# OPT7, Oligopeptide transporter 7, Arabidopsis thaliana [O82485]

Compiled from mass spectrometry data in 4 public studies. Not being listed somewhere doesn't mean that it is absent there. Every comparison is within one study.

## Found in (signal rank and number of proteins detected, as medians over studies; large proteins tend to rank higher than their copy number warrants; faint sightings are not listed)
- root; rank 1600 of 7800 (2 studies, 1200 to 1900)
- seed; rank 3900 of 7800 (1 study)

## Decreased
- ciaf1-1 mutant vs wild type Col-0 — leaves of mature rosette of Arabidopsis thaliana — 1.9-fold (n=2)